**Proteome of bronchoalveolar lavage fluid from human non-small cell lung cancer patients (1 to 494 of 1977)**

Bronchoalveolar lavage fluid is collected by washing a segment of the lung with saline through a bronchoscope. It recovers proteins secreted by the airway lining, leaked from plasma, and released by resident and infiltrating immune cells. Here lavage fluid from patients with non-small cell lung cancer was digested with trypsin and analysed by label-free trapped ion mobility mass spectrometry, and the results from all samples were combined.

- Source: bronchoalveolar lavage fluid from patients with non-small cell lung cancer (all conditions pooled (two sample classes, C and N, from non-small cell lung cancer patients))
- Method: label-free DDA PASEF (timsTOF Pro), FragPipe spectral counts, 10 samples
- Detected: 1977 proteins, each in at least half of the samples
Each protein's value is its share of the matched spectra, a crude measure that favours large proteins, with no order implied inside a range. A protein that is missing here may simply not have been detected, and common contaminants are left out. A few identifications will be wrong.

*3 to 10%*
gene_name	description
LYZ	Lysozyme C
MUC5B	Mucin-5B

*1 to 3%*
gene_name	protein_name
ALB	Albumin
CFH	Complement factor H
CP	Ceruloplasmin
ENO1	Alpha-enolase
FCGBP	IgGFc-binding protein
HPX	Hemopexin
LTF	Lactotransferrin
MUC5AC	Mucin-5AC
PIGR	Polymeric immunoglobulin receptor
SERPINA3	Alpha-1-antichymotrypsin

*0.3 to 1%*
gene	name
A1BG	Alpha-1B-glycoprotein
ACTB	Actin, cytoplasmic 1
AHSG	Alpha-2-HS-glycoprotein
ALDH3A1	Aldehyde dehydrogenase, dimeric NADP-preferring
ALDOA	Fructose-bisphosphate aldolase A
ANXA1	Annexin A1
APOH	Beta-2-glycoprotein 1
AZGP1	Zinc-alpha-2-glycoprotein
B4E1Z4	C3/C5 convertase
BPIFB1	BPI fold-containing family B member 1
C3	Complement C3
C4B	Complement C4-B
CAT	Catalase
CRISP3	Cysteine-rich secretory protein 3
CTSB	Cathepsin B
CTSC	Cathepsin C
DMBT1	Scavenger receptor cysteine-rich domain-containing protein DMBT1
FLNA	Filamin-A
GC	Vitamin D-binding protein
GSN	Gelsolin
GSTP1	Glutathione S-transferase P
HBA1	Hemoglobin subunit alpha
HBB	Hemoglobin subunit beta
HP	Haptoglobin
HSPA1A	Heat shock 70 kDa protein 1A
HSPA8	Heat shock cognate 71 kDa protein
IGHA1	Immunoglobulin heavy constant alpha 1
IGHG1	Immunoglobulin heavy constant gamma 1
IGKC	Immunoglobulin kappa constant
KNG1	Kininogen-1
LCN2	Neutrophil gelatinase-associated lipocalin
LCP1	Plastin-2
LPO	Lactoperoxidase
MPO	Myeloperoxidase
MSMB	Beta-microseminoprotein
PLG	Plasminogen
PRDX1	Peroxiredoxin-1
PRR4	Proline-rich protein 4
S100A12	Protein S100-A12
S100A8	Protein S100-A8
S100A9	Protein S100-A9
SCGB1A1	Uteroglobin
SERPINA1	Alpha-1-antitrypsin
SERPINC1	Antithrombin-III
SLPI	Antileukoproteinase
SOD1	Superoxide dismutase [Cu-Zn]
TCN1	Transcobalamin-1
TF	Serotransferrin
TFF3	Trefoil factor 3
TMSB4X	Thymosin beta-4
TXN	Thioredoxin
VIM	Vimentin
WFDC2	WAP four-disulfide core domain protein 2

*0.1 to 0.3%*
symbol	protein
A2M	Alpha-2-macroglobulin
ACTN4	Alpha-actinin-4
AFM	Afamin
AGT	Angiotensinogen
AHNAK	Neuroblast differentiation-associated protein AHNAK
ALCAM	CD166 antigen
ALDH1A1	Aldehyde dehydrogenase 1A1
AMBP	Protein AMBP
ANXA2	Annexin A2
ANXA3	Annexin A3
ANXA5	Annexin A5
APOA1	Apolipoprotein A-I
ARHGDIB	Rho GDP-dissociation inhibitor 2
B2M	Beta-2-microglobulin
BASP1	Brain acid soluble protein 1
BPIFB2	BPI fold-containing family B member 2
C6	Complement component C6
C7	Complement component C7
CA1	Carbonic anhydrase 1
CALM1	Calmodulin-1
CAP1	Adenylyl cyclase-associated protein 1
CAPG	Macrophage-capping protein
CAPS	Calcyphosin
CAST	Calpastatin
CD163	Scavenger receptor cysteine-rich type 1 protein M130
CD55	Complement decay-accelerating factor
CD59	CD59 glycoprotein
CFI	Complement factor I
CFL1	Cofilin-1
CLIC1	Chloride intracellular channel protein 1
CLU	Clusterin
COTL1	Coactosin-like protein
CST3	Cystatin-C
CST4	Cystatin-S
CSTB	Cystatin-B
CTSD	Cathepsin D
CTSH	Pro-cathepsin H
CTSS	Cathepsin S
DBI	Acyl-CoA-binding protein
EFEMP1	EGF-containing fibulin-like extracellular matrix protein 1
EZR	Ezrin
F2	Prothrombin
FABP5	Fatty acid-binding protein 5
FBP1	Fructose-1,6-bisphosphatase 1
FGA	Fibrinogen alpha chain
FN1	Fibronectin
FOLR1	Folate receptor alpha
FSTL1	Follistatin-related protein 1
GAPDH	Glyceraldehyde-3-phosphate dehydrogenase
GDI2	Rab GDP dissociation inhibitor beta
GOLM1	Golgi membrane protein 1
GRN	Progranulin
GSR	Glutathione reductase, mitochondrial
GSTO1	Glutathione S-transferase omega-1
HCLS1	Hematopoietic lineage cell-specific protein
HDGF	Hepatoma-derived growth factor
HEXB	Beta-hexosaminidase subunit beta
HMGB1	High mobility group protein B1
HMGB2	High mobility group protein B2
HRG	Histidine-rich glycoprotein
HSP90AA1	Heat shock protein HSP 90-alpha
HSPA5	Endoplasmic reticulum chaperone BiP
ICAM1	Intercellular adhesion molecule 1
IGFBP2	Insulin-like growth factor-binding protein 2
IGFBP7	Insulin-like growth factor-binding protein 7
IGHA2	Immunoglobulin heavy constant alpha 2
IGHG2	Immunoglobulin heavy constant gamma 2
IGHG3	Immunoglobulin heavy constant gamma 3
IGHM	Immunoglobulin heavy constant mu
IGLC2	Immunoglobulin lambda constant 2
ITIH2	Inter-alpha-trypsin inhibitor heavy chain H2
ITIH4	Inter-alpha-trypsin inhibitor heavy chain H4
JCHAIN	Immunoglobulin J chain
KLK11	Kallikrein-11
LEG1	Protein LEG1 homolog
LGALS3BP	Galectin-3-binding protein
LRG1	Leucine-rich alpha-2-glycoprotein
LSP1	Lymphocyte-specific protein 1
LTA4H	Leukotriene A-4 hydrolase
LUM	Lumican
MMP9	Matrix metalloproteinase-9
MRC1	Macrophage mannose receptor 1
MSLN	Mesothelin
MSN	Moesin
MUC16	Mucin-16
MYH9	Myosin-9
NHERF1	Na(+)/H(+) exchange regulatory cofactor NHE-RF1
NPC2	NPC intracellular cholesterol transporter 2
ORM1	Alpha-1-acid glycoprotein 1
PARK7	Parkinson disease protein 7
PEBP1	Phosphatidylethanolamine-binding protein 1
PFN1	Profilin-1
PGK1	Phosphoglycerate kinase 1
PI3	Elafin
PKM	Pyruvate kinase PKM
PLBD1	Phospholipase B-like 1
PPIA	Peptidyl-prolyl cis-trans isomerase A
PRB1	Basic salivary proline-rich protein 1
PRB3	Basic salivary proline-rich protein 3
PRDX5	Peroxiredoxin-5, mitochondrial
PRH1	Salivary acidic proline-rich phosphoprotein 1/2
PROM1	Prominin-1
PSAP	Prosaposin
QSOX1	Sulfhydryl oxidase 1
RNASE1	Ribonuclease pancreatic
RNASE2	Non-secretory ribonuclease
RNASET2	Ribonuclease T2
RNH1	Ribonuclease inhibitor
S100A11	Protein S100-A11
S100P	Protein S100-P
SCGB3A1	Secretoglobin family 3A member 1
SELENBP1	Methanethiol oxidase
SERPINB1	Leukocyte elastase inhibitor
SERPINF1	Pigment epithelium-derived factor
SERPING1	Plasma protease C1 inhibitor
SFTPB	Pulmonary surfactant-associated protein B
SH3BGRL	Adapter SH3BGRL
SMR3B	Submaxillary gland androgen-regulated protein 3B
STIP1	Stress-induced-phosphoprotein 1
TAGLN2	Transgelin-2
TALDO1	Transaldolase
TIMP1	Metalloproteinase inhibitor 1
TKT	Transketolase
TLN1	Talin-1
TPI1	Triosephosphate isomerase
TPM3	Tropomyosin alpha-3 chain
TPPP3	Tubulin polymerization-promoting protein family member 3
TTR	Transthyretin
TXNRD1	Thioredoxin reductase 1, cytoplasmic

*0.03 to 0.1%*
gene	name
ACE	Angiotensin-converting enzyme
ACTC1	Actin, alpha cardiac muscle 1
ACTN1	Alpha-actinin-1
ADH7	All-trans-retinol dehydrogenase [NAD(+)] ADH7
AIF1	Allograft inflammatory factor 1
AK1	Adenylate kinase isoenzyme 1
AKR1B1	Aldo-keto reductase family 1 member B1
AKR1C1	Aldo-keto reductase family 1 member C1
ALDH3B1	Aldehyde dehydrogenase family 3 member B1
ALDOC	Fructose-bisphosphate aldolase C
ALPL	Alkaline phosphatase, tissue-nonspecific isozyme
ANG	Angiogenin
ANP32A	Acidic leucine-rich nuclear phosphoprotein 32 family member A
ANPEP	Aminopeptidase N
ANXA4	Annexin A4
ANXA6	Annexin A6
APEX1	DNA repair nuclease/redox regulator APEX1
APOA2	Apolipoprotein A-II
APOA4	Apolipoprotein A-IV
APOB	Apolipoprotein B-100
APOBR	Apolipoprotein B receptor
APOE	Apolipoprotein E
ARHGDIA	Rho GDP-dissociation inhibitor 1
ATOX1	Copper transport protein ATOX1
ATRN	Attractin
BAIAP2	BAR/IMD domain-containing adapter protein 2
BCHE	Cholinesterase
BIN2	Bridging integrator 2
BST1	ADP-ribosyl cyclase/cyclic ADP-ribose hydrolase 2
BTD	Biotinidase
C1R	Complement subcomponent C1r
C1RL	Complement C1r subcomponent-like protein
C2	Complement C2
C4BPA	C4b-binding protein alpha chain
C5	Complement C5
C8A	Complement component C8 alpha chain
C8G	Complement component C8 gamma chain
C9	Complement component C9
CA2	Carbonic anhydrase 2
CAMP	Cathelicidin antimicrobial peptide
CANT1	Soluble calcium-activated nucleotidase 1
CAPZA1	F-actin-capping protein subunit alpha-1
CAPZB	F-actin-capping protein subunit beta
CBR1	Carbonyl reductase [NADPH] 1
CD14	Monocyte differentiation antigen CD14
CD177	CD177 antigen
CD44	CD44 antigen
CD74	HLA class II histocompatibility antigen gamma chain
CDA	Cytidine deaminase
CES1	Liver carboxylesterase 1
CFD	Complement factor D
CFHR1	Complement factor H-related protein 1
CFP	Properdin
CHL1	Neural cell adhesion molecule L1-like protein
CLEC3B	Tetranectin
CLIC6	Chloride intracellular channel protein 6
CMPK1	UMP-CMP kinase
CNDP2	Cytosolic non-specific dipeptidase
COL6A1	Collagen alpha-1(VI) chain
COL6A3	Collagen alpha-3(VI) chain
CORO1A	Coronin-1A
CPN2	Carboxypeptidase N subunit 2
CPNE3	Copine-3
CPPED1	Serine/threonine-protein phosphatase CPPED1
CRIP1	Cysteine-rich protein 1
CSRP1	Cysteine and glycine-rich protein 1
CST1	Cystatin-SN
CST5	Cystatin-D
CST6	Cystatin-M
CTBS	Di-N-acetylchitobiase
CTSL	Procathepsin L
CTSZ	Cathepsin Z
CTTN	Src substrate cortactin
CXCL1	Growth-regulated alpha protein
CXCL17	C-X-C motif chemokine 17
CYCS	Cytochrome c
DAG1	Dystroglycan 1
DBNL	Drebrin-like protein
DDAH1	N(G),N(G)-dimethylarginine dimethylaminohydrolase 1
DDB1	DNA damage-binding protein 1
DDT	D-dopachrome decarboxylase
DEFA3	Neutrophil defensin 3
DPP3	Dipeptidyl peptidase 3
DPP4	Dipeptidyl peptidase 4
DPP7	Dipeptidyl peptidase 2
DSP	Desmoplakin
ECM1	Extracellular matrix protein 1
EEF1A1	Elongation factor 1-alpha 1
EEF2	Elongation factor 2
EFHD2	EF-hand domain-containing protein D2
EIF4H	Eukaryotic translation initiation factor 4H
EIF5A	Eukaryotic translation initiation factor 5A-1
ELANE	Neutrophil elastase
EML2	Echinoderm microtubule-associated protein-like 2
ENSA	Alpha-endosulfine
ERICH3	Glutamate-rich protein 3
ESD	S-formylglutathione hydrolase
F11R	Junctional adhesion molecule A
F12	Coagulation factor XII
FABP4	Fatty acid-binding protein, adipocyte
FAM3D	Protein FAM3D
FBLN1	Fibulin-1
FCGR3A	Low affinity immunoglobulin gamma Fc region receptor III-A
FGB	Fibrinogen beta chain
FGG	Fibrinogen gamma chain
FKBP1A	Peptidyl-prolyl cis-trans isomerase FKBP1A
FKBP3	Peptidyl-prolyl cis-trans isomerase FKBP3
FLNB	Filamin-B
FTH1	Ferritin heavy chain
FTL	Ferritin light chain
GAA	Lysosomal alpha-glucosidase
GALNT6	Polypeptide N-acetylgalactosaminyltransferase 6
GCHFR	GTP cyclohydrolase 1 feedback regulatory protein
GDI1	Rab GDP dissociation inhibitor alpha
GGCT	Gamma-glutamylcyclotransferase
GGH	Gamma-glutamyl hydrolase
GLG1	Golgi apparatus protein 1
GLO1	Lactoylglutathione lyase
GLOD4	Glyoxalase domain-containing protein 4
GLRX	Glutaredoxin-1
GM2A	Ganglioside GM2 activator
GNS	N-acetylglucosamine-6-sulfatase
GOT1	Aspartate aminotransferase, cytoplasmic
GPI	Glucose-6-phosphate isomerase
GRB2	Growth factor receptor-bound protein 2
GSTA1	Glutathione S-transferase A1
H1-4	Histone H1.4
H1-5	Histone H1.5
H2AC20	Histone H2A type 2-C
H4C1	Histone H4
HBD	Hemoglobin subunit delta
HEBP2	Heme-binding protein 2
HEXA	Beta-hexosaminidase subunit alpha
HNRNPA1	Heterogeneous nuclear ribonucleoprotein A1
HNRNPA2B1	Heterogeneous nuclear ribonucleoproteins A2/B1
HNRNPA3	Heterogeneous nuclear ribonucleoprotein A3
HNRNPC	Heterogeneous nuclear ribonucleoproteins C1/C2
HNRNPD	Heterogeneous nuclear ribonucleoprotein D0
HNRNPK	Heterogeneous nuclear ribonucleoprotein K
HNRNPU	Heterogeneous nuclear ribonucleoprotein U
HSP90AB1	Heat shock protein HSP 90-beta
HSPB1	Heat shock protein beta-1
HSPH1	Heat shock protein 105 kDa
IDH1	Isocitrate dehydrogenase [NADP] cytoplasmic
IGF2R	Cation-independent mannose-6-phosphate receptor
IGFBP5	Insulin-like growth factor-binding protein 5
IGHD	Immunoglobulin heavy constant delta
IGHG4	Immunoglobulin heavy constant gamma 4
IGHV3-21	Immunoglobulin heavy variable 3-21
IGHV3-7	Immunoglobulin heavy variable 3-7
IGKV3-20	Immunoglobulin kappa variable 3-20
IL6ST	Interleukin-6 receptor subunit beta
IQGAP1	Ras GTPase-activating-like protein IQGAP1
ITGAM	Integrin alpha-M
ITGB2	Integrin beta
ITIH1	Inter-alpha-trypsin inhibitor heavy chain H1
JPT1	Jupiter microtubule associated homolog 1
JPT2	Jupiter microtubule associated homolog 2
KLK10	Kallikrein-10
KLK13	Kallikrein-13
KLKB1	Plasma kallikrein
KRT8	Keratin, type II cytoskeletal 8
LASP1	LIM and SH3 domain protein 1
LDHA	L-lactate dehydrogenase A chain
LDHB	L-lactate dehydrogenase B chain
LGALS1	Galectin-1
LGALS3	Galectin-3
LGMN	Legumain
LHPP	Phospholysine phosphohistidine inorganic pyrophosphate phosphatase
LMNA	Prelamin-A/C
LMNB1	Lamin-B1
LRRFIP1	Leucine-rich repeat flightless-interacting protein 1
LSR	Lipolysis-stimulated lipoprotein receptor
MANBA	Beta-mannosidase
MANF	Mesencephalic astrocyte-derived neurotrophic factor
MAP4	Microtubule-associated protein 4
MAPRE1	Microtubule-associated protein RP/EB family member 1
MARCKS	Myristoylated alanine-rich C-kinase substrate
MDH1	Malate dehydrogenase, cytoplasmic
MIF	Macrophage migration inhibitory factor
MMP8	Neutrophil collagenase
MNDA	Myeloid cell nuclear differentiation antigen
MST1	Hepatocyte growth factor-like protein
MTPN	Myotrophin
MUC1	Mucin-1
MYL6	Myosin light polypeptide 6
NCL	Nucleolin
NEDD8	Ubiquitin-like protein NEDD8
NME1-NME2	Nucleoside diphosphate kinase
NPEPPS	Puromycin-sensitive aminopeptidase
NUCB1	Nucleobindin-1
NUCB2	Nucleobindin-2
NUDT5	ADP-sugar pyrophosphatase
OLFM4	Olfactomedin-4
ORM2	Alpha-1-acid glycoprotein 2
P4HB	Protein disulfide-isomerase
PA2G4	Proliferation-associated protein 2G4
PABPC1	Polyadenylate-binding protein 1
PAM	Peptidyl-glycine alpha-amidating monooxygenase
PCBP1	Poly(rC)-binding protein 1
PDCD6IP	Programmed cell death 6-interacting protein
PDIA3	Protein disulfide-isomerase A3
PDIA4	Protein disulfide-isomerase A4
PDLIM1	PDZ and LIM domain protein 1
PGAM1	Phosphoglycerate mutase 1
PGD	6-phosphogluconate dehydrogenase, decarboxylating
PGLYRP1	Peptidoglycan recognition protein 1
PGLYRP2	N-acetylmuramoyl-L-alanine amidase
PGM1	Phosphoglucomutase-1
PGM2	Phosphopentomutase
PLAUR	Urokinase plasminogen activator surface receptor
PLEC	Plectin
PLIN3	Perilipin-3
PLXDC2	Plexin domain-containing protein 2
PPA1	Inorganic pyrophosphatase
PPIB	Peptidyl-prolyl cis-trans isomerase B
PRAM1	PML-RARA-regulated adapter molecule 1
PRDX2	Peroxiredoxin-2
PRDX6	Peroxiredoxin-6
PREP	Prolyl endopeptidase
PROS1	Vitamin K-dependent protein S
PRSS8	Prostasin
PRTN3	Myeloblastin
PSMA6	Proteasome subunit alpha type-6
PSME1	Proteasome activator complex subunit 1
PTGDS	Prostaglandin-H2 D-isomerase
PTPRC	Receptor-type tyrosine-protein phosphatase C
PTPRJ	Receptor-type tyrosine-protein phosphatase eta
PYCARD	Apoptosis-associated speck-like protein containing a CARD
RAD23B	UV excision repair protein RAD23 homolog B
RBP4	Retinol-binding protein 4
RCSD1	CapZ-interacting protein
RDX	Radixin
RNASE4	Ribonuclease 4
RPLP2	Large ribosomal subunit protein P2
RPS27A	Ubiquitin-ribosomal protein eS31 fusion protein
RRBP1	Ribosome-binding protein 1
S100A4	Protein S100-A4
S100A6	Protein S100-A6
SARG	Specifically androgen-regulated gene protein
SDCBP	Syntenin-1
SELL	L-selectin
SERPINA6	Corticosteroid-binding globulin
SERPINA7	Thyroxine-binding globulin
SERPINB10	Serpin B10
SERPINB6	Serpin B6
SERPINF2	Alpha-2-antiplasmin
SFTPA2	Pulmonary surfactant-associated protein A2
SFTPD	Pulmonary surfactant-associated protein D
SH3BGRL3	SH3 domain-binding glutamic acid-rich-like protein 3
SIRPA	Tyrosine-protein phosphatase non-receptor type substrate 1
SLC34A2	Sodium-dependent phosphate transport protein 2B
SOD3	Extracellular superoxide dismutase [Cu-Zn]
SPINT1	Kunitz-type protease inhibitor 1
SPP1	Osteopontin
SPTBN1	Spectrin beta chain, non-erythrocytic 1
ST6GAL1	Beta-galactoside alpha-2,6-sialyltransferase 1
ST6GALNAC1	Alpha-N-acetylgalactosaminide alpha-2,6-sialyltransferase 1
STATH	Statherin
STMN1	Stathmin
SUMO2	Small ubiquitin-related modifier 2
TBCA	Tubulin-specific chaperone A
TFF1	Trefoil factor 1
TGFBI	Transforming growth factor-beta-induced protein ig-h3
TIMP2	Metalloproteinase inhibitor 2
TMC5	Transmembrane channel-like protein 5
TMPO	Lamina-associated polypeptide 2, isoforms beta/gamma
TMSB10	Thymosin beta-10
TP53I3	Quinone oxidoreductase PIG3
TPM4	Tropomyosin alpha-4 chain
TPP1	Tripeptidyl-peptidase 1
TSPAN1	Tetraspanin-1
TUBA1A	Tubulin alpha-1A chain
TUBB4B	Tubulin beta-4B chain
TXNDC17	Thioredoxin domain-containing protein 17
TXNL1	Thioredoxin-like protein 1
UBA1	Ubiquitin-like modifier-activating enzyme 1
UBE2L3	Ubiquitin-conjugating enzyme E2 L3
VASP	Vasodilator-stimulated phosphoprotein
VCL	Vinculin
VSIG4	V-set and immunoglobulin domain-containing protein 4
VTN	Vitronectin
WARS1	Tryptophan--tRNA ligase, cytoplasmic
WDR1	WD repeat-containing protein 1
YBX1	Y-box-binding protein 1
YWHAB	14-3-3 protein beta/alpha
YWHAZ	14-3-3 protein zeta/delta
ZG16B	Pancreatic adenocarcinoma up-regulated factor
ZYX	Zyxin

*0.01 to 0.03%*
symbol	name
ACP1	Low molecular weight phosphotyrosine protein phosphatase
CBX3	Chromobox protein homolog 3
CREG1	Protein CREG1
GNAI2	Guanine nucleotide-binding protein G(i) subunit alpha-2
KCTD12	BTB/POZ domain-containing protein KCTD12
MUC7	Mucin-7
NHERF2	Na(+)/H(+) exchange regulatory cofactor NHE-RF2
PSMA7	Proteasome subunit alpha type-7
SERPINB7	Serpin B7
SLC38A10	Solute carrier family 38 member 10
SRI	Sorcin

Airway secretory proteins lead the list, including lysozyme, the gel-forming mucins MUC5B and MUC5AC, the polymeric immunoglobulin receptor, IgGFc-binding protein, uteroglobin, SLPI and BPIFB1. Plasma proteins such as hemopexin, albumin, ceruloplasmin, complement factors and hemoglobin are also prominent, reflecting leakage across the alveolar barrier and some blood in the sample. Neutrophil proteins (S100A8, S100A9, S100A12, lipocalin-2, myeloperoxidase, lactotransferrin) point to an inflammatory cell contribution. Values are each protein's share of all spectral counts, not absolute amounts.